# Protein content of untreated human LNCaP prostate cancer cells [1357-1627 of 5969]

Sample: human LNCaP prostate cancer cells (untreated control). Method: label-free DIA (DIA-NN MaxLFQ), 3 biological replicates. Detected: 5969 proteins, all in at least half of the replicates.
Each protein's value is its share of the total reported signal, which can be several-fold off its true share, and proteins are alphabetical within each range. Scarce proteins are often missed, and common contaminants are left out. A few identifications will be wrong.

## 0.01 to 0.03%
* AAAS [Q9NRG9]
* AARSD1 [Q9BTE6]
* ABHD14B [Q96IU4]
* ABHD16A [O95870]
* ACIN1 [Q9UKV3]
* ACO1 [P21399]
* ACTL6A [O96019]
* ACTR2 [P61160]
* ADRM1 [Q16186]
* AHNAK [Q09666]
* AIDA [Q96BJ3]
* AK6 [Q9Y3D8]
* AKAP1 [Q92667]
* AMACR [Q9UHK6]
* AP2A2 [O94973]
* AP3D1 [O14617]
* ARFIP1 [P53367]
* ARFIP2 [P53365]
* ARG2 [P78540]
* ARGLU1 [Q9NWB6]
* ATG3 [Q9NT62]
* ATP13A1 [Q9HD20]
* BAG3 [O95817]
* BCAT2 [O15382]
* BCHE [P06276]
* BOLA2 [Q9H3K6]
* BOP1 [Q14137]
* C11orf98 [E9PRG8]
* CAB39 [Q9Y376]
* CAP2 [P40123]
* CARS2 [Q9HA77]
* CCDC51 [Q96ER9]
* CCDC6 [Q16204]
* CD276 [Q5ZPR3]
* CDC42BPB [Q9Y5S2]
* CDC5L [Q99459]
* CEPT1 [Q9Y6K0]
* CERS2 [Q96G23]
* CHID1 [Q9BWS9]
* CHMP2A [O43633]
* CLPB [Q9H078]
* CLTA [P09496]
* COLGALT1 [Q8NBJ5]
* COPG2 [Q9UBF2]
* COX5A [P20674]
* CPD [O75976]
* CPOX [P36551]
* CSK [P41240]
* CSRP1 [P21291]
* CTBP1 [Q13363]
* CTBP2 [P56545]
* CTH [P32929]
* CUL1 [Q13616]
* CUL3 [Q13618]
* CYFIP1 [Q7L576]
* CZIB [Q9NWV4]
* DAG1 [Q14118]
* DCK [P27707]
* DDX18 [Q9NVP1]
* DDX24 [Q9GZR7]
* DDX27 [Q96GQ7]
* DENR [O43583]
* DHPS [P49366]
* DNAJA2 [O60884]
* DNAJC8 [O75937]
* DNMT1 [P26358]
* DSP [P15924]
* EI24 [O14681]
* EIF2B4 [Q9UI10]
* ELAC2 [Q9BQ52]
* EPCAM [P16422]
* EPM2AIP1 [Q7L775]
* ERLIN2 [O94905]
* ETHE1 [O95571]
* EXOSC2 [Q13868]
* EXOSC6 [Q5RKV6]
* FAH [P16930]
* FAM98A [Q8NCA5]
* FBXO22 [Q8NEZ5]
* FXR1 [P51114]
* FXR2 [P51116]
* GBE1 [Q04446]
* GCDH [Q92947]
* GCLM [P48507]
* GFM2 [Q969S9]
* GNAI1 [P63096]
* GNL2 [Q13823]
* GNPDA1 [P46926]
* GNS [P15586]
* GRB2 [P62993]
* GSTZ1 [O43708]
* GUK1 [Q16774]
* HAT1 [O14929]
* HMBS [P08397]
* HSPA14 [Q0VDF9]
* IK [Q13123]
* IPO8 [O15397]
* IQGAP2 [Q13576]
* IRF2BPL [Q9H1B7]
* LAMC1 [P11047]
* LARP4 [Q71RC2]
* LARP4B [Q92615]
* LAS1L [Q9Y4W2]
* LMF2 [Q9BU23]
* LSM14B [Q9BX40]
* LSM7 [Q9UK45]
* LUC7L3 [O95232]
* MAGED2 [Q9UNF1]
* MAVS [Q7Z434]
* MBNL1 [Q9NR56]
* MCMBP [Q9BTE3]
* MGST3 [O14880]
* MOGS [Q13724]
* MRE11 [P49959]
* MRPL1 [Q9BYD6]
* MRPL17 [Q9NRX2]
* MRPL23 [Q16540]
* MRPS16 [Q9Y3D3]
* MRPS27 [Q92552]
* MRPS28 [Q9Y2Q9]
* MSN [P26038]
* MTAP [Q13126]
* MTARC1 [Q5VT66]
* MYH10 [P35580]
* NAGA [P17050]
* NCAM2 [O15394]
* NCAPD2 [Q15021]
* NCAPG [Q9BPX3]
* NCBP1 [Q09161]
* NCLN [Q969V3]
* NDUFA10 [O95299]
* NDUFS7 [O75251]
* NECAP1 [Q8NC96]
* NIBAN2 [Q96TA1]
* NLN [Q9BYT8]
* NPLOC4 [Q8TAT6]
* NRAS/KRAS [P01111]
* NUDT2 [P50583]
* NUP160 [Q12769]
* OCIAD2 [Q56VL3]
* OGA [O60502]
* OGT [O15294]
* OXA1L [Q15070]
* PAXX [Q9BUH6]
* PCYOX1L [Q8NBM8]
* PCYT2 [Q99447]
* PDCD5 [O14737]
* PDF [Q9HBH1]
* PELP1 [Q8IZL8]
* PFDN2 [Q9UHV9]
* PFKP [Q01813]
* PGM3 [O95394]
* PICALM [Q13492]
* PIR [O00625]
* PLAA [Q9Y263]
* PLD3 [Q8IV08]
* PLS3 [P13797]
* PML [P29590]
* POLR2E [P19388]
* PON2 [Q15165]
* PPCS [Q9HAB8]
* PPID [Q08752]
* PPP1R8 [Q12972]
* PPP6C [O00743]
* PRUNE2 [Q8WUY3]
* PSAP [P07602]
* PSMD9 [O00233]
* PTCD3 [Q96EY7]
* PTRH2 [Q9Y3E5]
* PYCR2 [Q96C36]
* RAB14 [P61106]
* RAB21 [Q9UL25]
* RAB3D [O95716]
* RAB4A [P20338]
* RAB5A [P20339]
* RAB8A [P61006]
* RABGGTB [P53611]
* RALY [Q9UKM9]
* RDH13 [Q8NBN7]
* RELA [Q04206]
* RNF213 [Q63HN8]
* RPA2 [P15927]
* RPF2 [Q9H7B2]
* RPL7L1 [Q6DKI1]
* RPLP2 [P05387]
* RSU1 [Q15404]
* SAP18 [O00422]
* SDF4 [Q9BRK5]
* SELENOH [Q8IZQ5]
* SEPTIN11 [Q9NVA2]
* SFXN2 [Q96NB2]
* SH3GLB2 [Q9NR46]
* SIGMAR1 [Q99720]
* SLC25A24 [Q6NUK1]
* SMARCA5 [O60264]
* SNRPA [P09012]
* SNRPGP15/SNRPG [A8MWD9]
* SNX3 [O60493]
* SNX5 [Q9Y5X3]
* SON [P18583]
* SPCS2 [Q15005]
* SPCS3 [P61009]
* SPR [P35270]
* SPTAN1 [Q13813]
* SRI [P30626]
* SRSF11 [Q05519]
* SRSF4 [Q08170]
* STAT1 [P42224]
* SUGP2 [Q8IX01]
* TAF15 [Q92804]
* THUMPD1 [Q9NXG2]
* TK1 [P04183]
* TLE1/TLE3 [Q04724]
* TM7SF2 [O76062]
* TMED7 [Q9Y3B3]
* TNKS1BP1 [Q9C0C2]
* TOMM22 [Q9NS69]
* TOR1AIP1 [Q5JTV8]
* TPP2 [P29144]
* TRMT112 [Q9UI30]
* TTC1 [Q99614]
* TXLNA [P40222]
* UBA2 [Q9UBT2]
* UBA3 [Q8TBC4]
* UBE2S [Q16763]
* UBE3A [Q05086]
* UBQLN2 [Q9UHD9]
* UCHL5 [Q9Y5K5]
* VAPB [O95292]
* VKORC1L1 [Q8N0U8]
* VMP1 [Q96GC9]
* VPS29 [Q9UBQ0]
* VPS4A [Q9UN37]
* XPO5 [Q9HAV4]
* XPO7 [Q9UIA9]
* YARS2 [Q9Y2Z4]
* ZC3H15 [Q8WU90]
* ZMPSTE24 [O75844]

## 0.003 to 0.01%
* ADSS2 [P30520]
* AGTRAP [Q6RW13]
* ANKFY1 [Q9P2R3]
* AP1G2 [O75843]
* ATP6AP1 [Q15904]
* ATP6V1E1 [P36543]
* CAPZA2 [P47755]
* CSTF3 [Q12996]
* EDF1 [O60869]
* EIF1 [P41567]
* EMD [P50402]
* FAM91A1 [Q658Y4]
* FOXRED1 [Q96CU9]
* GMPPA [Q96IJ6]
* HACD2 [Q6Y1H2]
* HDDC2 [Q7Z4H3]
* IDI1 [Q13907]
* MMUT [P22033]
* MOB1B/MOB1A [Q7L9L4]
* MTHFD1L [Q6UB35]
* NUP54 [Q7Z3B4]
* PRAF2 [O60831]
* PRKAR1A [P10644]
* RABGGTA [Q92696]
* RBM8A [Q9Y5S9]
* RHOT1 [Q8IXI2]
* RMDN1 [Q96DB5]
* SCAMP4 [Q969E2]
* SUPT5H [O00267]
* SYNE2 [Q8WXH0]
* TARS2 [Q9BW92]
* USP10 [Q14694]
* YKT6 [O15498]